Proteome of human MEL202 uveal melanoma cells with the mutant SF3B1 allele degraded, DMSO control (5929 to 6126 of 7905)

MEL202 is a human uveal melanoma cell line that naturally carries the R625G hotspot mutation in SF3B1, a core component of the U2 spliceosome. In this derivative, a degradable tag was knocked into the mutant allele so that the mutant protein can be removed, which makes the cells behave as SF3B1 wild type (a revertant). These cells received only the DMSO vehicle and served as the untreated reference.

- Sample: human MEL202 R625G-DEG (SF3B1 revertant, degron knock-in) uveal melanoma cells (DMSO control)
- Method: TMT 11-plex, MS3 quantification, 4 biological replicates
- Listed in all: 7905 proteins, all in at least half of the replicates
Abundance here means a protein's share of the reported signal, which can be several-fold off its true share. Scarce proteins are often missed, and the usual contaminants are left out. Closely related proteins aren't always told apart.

- Protein Jade-1 (JADE1) [Q6IE81]: 18 ppm
- Rho guanine nucleotide exchange factor TIAM2 (TIAM2) [Q8IVF5]: 18 ppm
- E3 SUMO-protein ligase PIAS2 (PIAS2) [O75928]: 18 ppm
- Cullin-9 (CUL9) [Q8IWT3]: 18 ppm
- Kynurenine/alpha-aminoadipate aminotransferase, mitochondrial (AADAT) [Q8N5Z0]: 18 ppm
- Tuftelin (TUFT1) [Q9NNX1]: 18 ppm
- Receptor-binding cancer antigen expressed on SiSo cells (EBAG9) [O00559]: 18 ppm
- Mannose-P-dolichol utilization defect 1 protein (MPDU1) [O75352]: 18 ppm
- Intraflagellar transport protein 172 homolog (IFT172) [Q9UG01]: 18 ppm
- Probable bifunctional dTTP/UTP pyrophosphatase/methyltransferase protein (ASMTL) [O95671]: 18 ppm
- Receptor expression-enhancing protein 6 (REEP6) [Q96HR9]: 18 ppm
- Cytoskeleton-associated protein 2-like (CKAP2L) [Q8IYA6]: 18 ppm
- E3 ubiquitin-protein ligase RNF181 (RNF181) [Q9P0P0]: 18 ppm
- Collagen alpha-1(I) chain (COL1A1) [P02452]: 18 ppm
- CDK5 and ABL1 enzyme substrate 1 (CABLES1) [Q8TDN4]: 18 ppm
- Genetic suppressor element 1 (GSE1) [Q14687]: 18 ppm
- CKLF-like MARVEL transmembrane domain-containing protein 6 (CMTM6) [Q9NX76]: 17 ppm
- Spindle and centriole-associated protein 1 (SPICE1) [Q8N0Z3]: 17 ppm
- KAT8 regulatory NSL complex subunit 1 (KANSL1) [Q7Z3B3]: 17 ppm
- Retinol dehydrogenase 13 (RDH13) [Q8NBN7]: 17 ppm
- Bone morphogenetic protein receptor type-2 (BMPR2) [Q13873]: 17 ppm
- N-acetylaspartate synthetase (NAT8L) [Q8N9F0]: 17 ppm
- Male-specific lethal 1 homolog (MSL1) [Q68DK7]: 17 ppm
- Sulfiredoxin-1 (SRXN1) [Q9BYN0]: 17 ppm
- Solute carrier family 25 member 32 (SLC25A32) [Q9H2D1]: 17 ppm
- Large ribosomal subunit protein mL63 (MRPL57) [Q9BQC6]: 17 ppm
- Transcription factor SOX-13 (SOX13) [Q9UN79]: 17 ppm
- DEP domain-containing protein 1B (DEPDC1B) [Q8WUY9]: 17 ppm
- Coiled-coil domain-containing protein 9 (CCDC9) [Q9Y3X0]: 17 ppm
- Retinol dehydrogenase 10 (RDH10) [Q8IZV5]: 17 ppm
- Alpha-(1,6)-fucosyltransferase (FUT8) [Q9BYC5]: 17 ppm
- Type 2 lactosamine alpha-2,3-sialyltransferase (ST3GAL6) [Q9Y274]: 17 ppm
- ETS-related transcription factor Elf-2 (ELF2) [Q15723]: 17 ppm
- Adenosine 3'-phospho 5'-phosphosulfate transporter 2 (SLC35B3) [Q9H1N7]: 17 ppm
- Potassium voltage-gated channel subfamily KQT member 5 (KCNQ5) [Q9NR82]: 17 ppm
- MBT domain-containing protein 1 (MBTD1) [Q05BQ5]: 17 ppm
- Macrophage colony-stimulating factor 1 (CSF1) [P09603]: 17 ppm
- UPF0235 protein C15orf40 (C15orf40) [Q8WUR7]: 17 ppm
- RalA-binding protein 1 (RALBP1) [Q15311]: 17 ppm
- F-box/LRR-repeat protein 3 (FBXL3) [Q9UKT7]: 17 ppm
- Transcription regulator protein BACH1 (BACH1) [O14867]: 17 ppm
- Elongation factor 1-alpha 2 (EEF1A2) [Q05639]: 17 ppm
- Autophagy-related protein 2 homolog A (ATG2A) [Q2TAZ0]: 17 ppm
- TBC1 domain family member 14 (TBC1D14) [Q9P2M4]: 17 ppm
- Centromere protein N (CENPN) [Q96H22]: 17 ppm
- F-box/WD repeat-containing protein 8 (FBXW8) [Q8N3Y1]: 17 ppm
- Transmembrane protein 181 (TMEM181) [Q9P2C4]: 17 ppm
- CTD small phosphatase-like protein (CTDSPL) [O15194]: 17 ppm
- Protein phosphatase EYA3 (EYA3) [Q99504]: 17 ppm
- Putative heat shock protein HSP 90-beta 4 (HSP90AB4P) [Q58FF6]: 17 ppm
- Mis18-binding protein 1 (MIS18BP1) [Q6P0N0]: 17 ppm
- AN1-type zinc finger protein 6 (ZFAND6) [Q6FIF0]: 17 ppm
- PiggyBac transposable element-derived protein 5 (PGBD5) [Q8N414]: 17 ppm
- PHD finger protein 19 (PHF19) [Q5T6S3]: 17 ppm
- Fidgetin (FIGN) [Q5HY92]: 17 ppm
- PRKCA-binding protein (PICK1) [Q9NRD5]: 17 ppm
- TAF6-like RNA polymerase II p300/CBP-associated factor-associated factor 65 kDa subunit 6L (TAF6L) [Q9Y6J9]: 17 ppm
- RNA-binding protein 7 (RBM7) [Q9Y580]: 17 ppm
- Putative ribosome-binding factor A, mitochondrial (RBFA) [Q8N0V3]: 17 ppm
- Protein FAM76A (FAM76A) [Q8TAV0]: 17 ppm
- SKA complex subunit 1 (SKA1) [Q96BD8]: 17 ppm
- Tetratricopeptide repeat protein 21B (TTC21B) [Q7Z4L5]: 17 ppm
- WASH complex subunit 2C (WASHC2C) [Q9Y4E1]: 17 ppm
- Plasma membrane ascorbate-dependent reductase CYBRD1 (CYBRD1) [Q53TN4]: 17 ppm
- RUN domain-containing protein 1 (RUNDC1) [Q96C34]: 17 ppm
- Glutamine amidotransferase-like class 1 domain-containing protein 1 (GATD1) [Q8NB37]: 17 ppm
- Protein lin-37 homolog (LIN37) [Q96GY3]: 17 ppm
- Actin-related protein 6 (ACTR6) [Q9GZN1]: 17 ppm
- Chromobox protein homolog 2 (CBX2) [Q14781]: 17 ppm
- Alpha-1,3-mannosyl-glycoprotein 4-beta-N-acetylglucosaminyltransferase A (MGAT4A) [Q9UM21]: 17 ppm
- FAD-dependent oxidoreductase domain-containing protein 2 (FOXRED2) [Q8IWF2]: 17 ppm
- Zinc finger protein 827 (ZNF827) [Q17R98]: 17 ppm
- PPP2R1A-PPP2R2A-interacting phosphatase regulator 1 (PABIR1) [Q96E09]: 17 ppm
- E3 ubiquitin-protein ligase RNF123 (RNF123) [Q5XPI4]: 17 ppm
- Actin filament-associated protein 1-like 2 (AFAP1L2) [Q8N4X5]: 17 ppm
- Very long chain fatty acid elongase 4 (ELOVL4) [Q9GZR5]: 17 ppm
- CD151 antigen (CD151) [P48509]: 17 ppm
- Coiled-coil domain-containing protein 127 (CCDC127) [Q96BQ5]: 17 ppm
- Zinc finger protein 623 (ZNF623) [O75123]: 17 ppm
- Telomeric repeat-binding factor 1 (TERF1) [P54274]: 17 ppm
- tRNA-splicing endonuclease subunit Sen34 (TSEN34) [Q9BSV6]: 17 ppm
- Small vasohibin-binding protein (SVBP) [Q8N300]: 17 ppm
- Sodium-independent sulfate anion transporter (SLC26A11) [Q86WA9]: 17 ppm
- WAP four-disulfide core domain protein 1 (WFDC1) [Q9HC57]: 17 ppm
- High affinity copper uptake protein 1 (SLC31A1) [O15431]: 17 ppm
- AMMECR1-like protein (AMMECR1L) [Q6DCA0]: 17 ppm
- Zinc finger protein AEBP2 (AEBP2) [Q6ZN18]: 17 ppm
- Protocadherin-20 (PCDH20) [Q8N6Y1]: 17 ppm
- Soluble lamin-associated protein of 75 kDa (FAM169A) [Q9Y6X4]: 17 ppm
- Transcription factor JunD (JUND) [P17535]: 17 ppm
- Protein phosphatase 1H (PPM1H) [Q9ULR3]: 17 ppm
- Macrophage-capping protein (CAPG) [P40121]: 17 ppm
- G-protein coupled receptor family C group 5 member B (GPRC5B) [Q9NZH0]: 17 ppm
- Poly(rC)-binding protein 3 (PCBP3) [P57721]: 17 ppm
- Mechanosensitive cation channel TMEM63A (TMEM63A) [O94886]: 17 ppm
- TBC domain-containing protein kinase-like protein (TBCK) [Q8TEA7]: 17 ppm
- Zinc finger protein 362 (ZNF362) [Q5T0B9]: 17 ppm
- Glutaredoxin-2, mitochondrial (GLRX2) [Q9NS18]: 17 ppm
- 55 kDa erythrocyte membrane protein (MPP1) [Q00013]: 16 ppm
- Protein tweety homolog 2 (TTYH2) [Q9BSA4]: 16 ppm
- Diacylglycerol kinase epsilon (DGKE) [P52429]: 16 ppm
- Glutaminyl-peptide cyclotransferase-like protein (QPCTL) [Q9NXS2]: 16 ppm
- Adenylosuccinate synthetase isozyme 1 (ADSS1) [Q8N142]: 16 ppm
- F-box only protein 30 (FBXO30) [Q8TB52]: 16 ppm
- Biogenesis of lysosome-related organelles complex 1 subunit 3 (BLOC1S3) [Q6QNY0]: 16 ppm
- Zinc finger and BTB domain-containing protein 9 (ZBTB9) [Q96C00]: 16 ppm
- E3 ubiquitin-protein ligase RNF126 (RNF126) [Q9BV68]: 16 ppm
- Solute carrier family 2, facilitated glucose transporter member 8 (SLC2A8) [Q9NY64]: 16 ppm
- DnaJ homolog subfamily C member 25 (DNAJC25) [Q9H1X3]: 16 ppm
- Guanine nucleotide exchange factor VAV3 (VAV3) [Q9UKW4]: 16 ppm
- ARL14 effector protein (ARL14EP) [Q8N8R7]: 16 ppm
- Tumor suppressor candidate gene 1 protein (TUSC1) [Q2TAM9]: 16 ppm
- Ribosomal protein uL24-like (RPL26L1) [Q9UNX3]: 16 ppm
- NF-kappa-B inhibitor-interacting Ras-like protein 1 (NKIRAS1) [Q9NYS0]: 16 ppm
- Protein mono-ADP-ribosyltransferase PARP10 (PARP10) [Q53GL7]: 16 ppm
- Zinc finger protein 428 (ZNF428) [Q96B54]: 16 ppm
- Protein FAM8A1 (FAM8A1) [Q9UBU6]: 16 ppm
- Guanine nucleotide-binding protein subunit alpha-12 (GNA12) [Q03113]: 16 ppm
- Suppressor of IKBKE 1 (SIKE1) [Q9BRV8]: 16 ppm
- Synaptopodin (SYNPO) [Q8N3V7]: 16 ppm
- Solute carrier family 67 member A1 (SLC67A1) [Q96BI1]: 16 ppm
- Transmembrane emp24 domain-containing protein 3 (TMED3) [Q9Y3Q3]: 16 ppm
- Neuroepithelial cell-transforming gene 1 protein (NET1) [Q7Z628]: 16 ppm
- Coronin-1A (CORO1A) [P31146]: 16 ppm
- Probable RNA-binding protein 18 (RBM18) [Q96H35]: 16 ppm
- Ectonucleoside triphosphate diphosphohydrolase 6 (ENTPD6) [O75354]: 16 ppm
- [Pyruvate dehydrogenase [acetyl-transferring]]-phosphatase 2, mitochondrial (PDP2) [Q9P2J9]: 16 ppm
- Histone-lysine N-methyltransferase, H3 lysine-79 specific (DOT1L) [Q8TEK3]: 16 ppm
- Protein S100-A9 (S100A9) [P06702]: 16 ppm
- TATA-box-binding protein (TBP) [P20226]: 16 ppm
- PR domain zinc finger protein 15 (PRDM15) [P57071]: 16 ppm
- Guanidinoacetate N-methyltransferase (GAMT) [Q14353]: 16 ppm
- Uncharacterized protein C11orf96 (C11orf96) [Q7Z7L8]: 16 ppm
- Glucose-6-phosphate exchanger SLC37A4 (SLC37A4) [O43826]: 16 ppm
- Golgi reassembly-stacking protein 1 (GORASP1) [Q9BQQ3]: 16 ppm
- Sialate O-acetylesterase (SIAE) [Q9HAT2]: 16 ppm
- Inactive tyrosine-protein kinase PRAG1 (PRAG1) [Q86YV5]: 16 ppm
- MICOS complex subunit MIC10 (MICOS10) [Q5TGZ0]: 16 ppm
- Adenylate kinase isoenzyme 5 (AK5) [Q9Y6K8]: 16 ppm
- Kelch-like protein 18 (KLHL18) [O94889]: 16 ppm
- Chondroitin sulfate synthase 3 (CHSY3) [Q70JA7]: 16 ppm
- Apolipoprotein L2 (APOL2) [Q9BQE5]: 16 ppm
- AFG1-like ATPase (AFG1L) [Q8WV93]: 16 ppm
- Caspase-4 (CASP4) [P49662]: 16 ppm
- NTF2-related export protein 1 (NXT1) [Q9UKK6]: 16 ppm
- Microsomal glutathione S-transferase 2 (MGST2) [Q99735]: 16 ppm
- Folliculin-interacting protein 1 (FNIP1) [Q8TF40]: 16 ppm
- Exostosin-like 2 (EXTL2) [Q9UBQ6]: 16 ppm
- E2F-associated phosphoprotein (EAPP) [Q56P03]: 16 ppm
- Inositol polyphosphate-5-phosphatase A (INPP5A) [Q14642]: 16 ppm
- CBP80/20-dependent translation initiation factor (CTIF) [O43310]: 16 ppm
- Serine/threonine-protein kinase LATS2 (LATS2) [Q9NRM7]: 16 ppm
- Pleckstrin homology domain-containing family F member 2 (PLEKHF2) [Q9H8W4]: 16 ppm
- Dystrobrevin alpha (DTNA) [Q9Y4J8]: 16 ppm
- DnaJ homolog subfamily C member 30, mitochondrial (DNAJC30) [Q96LL9]: 16 ppm
- Vesicle-associated membrane protein 3 (VAMP3) [Q15836]: 16 ppm
- Iron-sulfur cluster co-chaperone protein HscB (HSCB) [Q8IWL3]: 16 ppm
- Zinc finger protein 41 homolog (ZFP41) [Q8N8Y5]: 16 ppm
- Junctional adhesion molecule A (F11R) [Q9Y624]: 16 ppm
- N-chimaerin (CHN1) [P15882]: 16 ppm
- F-box only protein 9 (FBXO9) [Q9UK97]: 16 ppm
- Insulin receptor substrate 2 (IRS2) [Q9Y4H2]: 16 ppm
- Diacylglycerol kinase iota (DGKI) [O75912]: 16 ppm
- UPF0688 protein C1orf174 (C1orf174) [Q8IYL3]: 16 ppm
- Ragulator complex protein LAMTOR4 (LAMTOR4) [Q0VGL1]: 16 ppm
- Protein cordon-bleu (COBL) [O75128]: 16 ppm
- Diacylglycerol kinase eta (DGKH) [Q86XP1]: 16 ppm
- Uncharacterized protein C9orf40 (C9orf40) [Q8IXQ3]: 16 ppm
- Macrophage immunometabolism regulator (MACIR) [Q96GV9]: 16 ppm
- Neurobeachin (NBEA) [Q8NFP9]: 16 ppm
- Protein SSX1 (SSX1) [Q16384]: 16 ppm
- DIS3-like exonuclease 1 (DIS3L) [Q8TF46]: 16 ppm
- Distal membrane-arm assembly complex protein 2 (DMAC2) [Q9NW81]: 16 ppm
- N-acetylglucosamine-1-phosphotransferase subunit gamma (GNPTG) [Q9UJJ9]: 16 ppm
- Neuroligin-1 (NLGN1) [Q8N2Q7]: 16 ppm
- Ankyrin repeat and SOCS box protein 9 (ASB9) [Q96DX5]: 16 ppm
- Small integral membrane protein 20 (SMIM20) [Q8N5G0]: 16 ppm
- Ubiquitin carboxyl-terminal hydrolase 9Y (USP9Y) [O00507]: 16 ppm
- Neutral cholesterol ester hydrolase 1 (NCEH1) [Q6PIU2]: 16 ppm
- Retinal rod rhodopsin-sensitive cGMP 3',5'-cyclic phosphodiesterase subunit delta (PDE6D) [O43924]: 16 ppm
- Small nuclear ribonucleoprotein F (SNRPF) [P62306]: 16 ppm
- DNA repair protein RAD51 homolog 1 (RAD51) [Q06609]: 16 ppm
- TLC domain-containing protein 1 (TLCD1) [Q96CP7]: 16 ppm
- ER lumen protein-retaining receptor 3 (KDELR3) [O43731]: 16 ppm
- Arginase-1 (ARG1) [P05089]: 16 ppm
- Arrestin domain-containing protein 1 (ARRDC1) [Q8N5I2]: 16 ppm
- BET1-like protein (BET1L) [Q9NYM9]: 16 ppm
- Cytohesin-3 (CYTH3) [O43739]: 16 ppm
- Nucleolar protein 3 (NOL3) [O60936]: 16 ppm
- Phosphorylase b kinase regulatory subunit alpha, skeletal muscle isoform (PHKA1) [P46020]: 16 ppm
- Serine/threonine-protein kinase 25 (STK25) [O00506]: 15 ppm
- Nucleotidyltransferase MB21D2 (MB21D2) [Q8IYB1]: 15 ppm
- PWWP domain-containing protein 2A (PWWP2A) [Q96N64]: 15 ppm
- Protein WWC2 (WWC2) [Q6AWC2]: 15 ppm
- UPF0606 protein KIAA1549 (KIAA1549) [Q9HCM3]: 15 ppm
- UbiA prenyltransferase domain-containing protein 1 (UBIAD1) [Q9Y5Z9]: 15 ppm
- Centrosome-associated protein ALMS1 (ALMS1) [Q8TCU4]: 15 ppm
- Putative Polycomb group protein ASXL2 (ASXL2) [Q76L83]: 15 ppm